## Isochorismatase domain-containing protein 1 (AaeL_AAEL008454) in Aedes aegypti [Q16YR3]

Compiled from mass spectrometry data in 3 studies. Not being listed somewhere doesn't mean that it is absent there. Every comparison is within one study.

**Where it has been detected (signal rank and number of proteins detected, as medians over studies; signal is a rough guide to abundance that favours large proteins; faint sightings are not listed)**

• larva  rank 250 of 860 (1 study)
• adult female  rank 210 of 450 (1 study)
• midgut  rank 1100 of 2900 (1 study)
• Aag-2 cells  rank 860 of 1400 (1 study)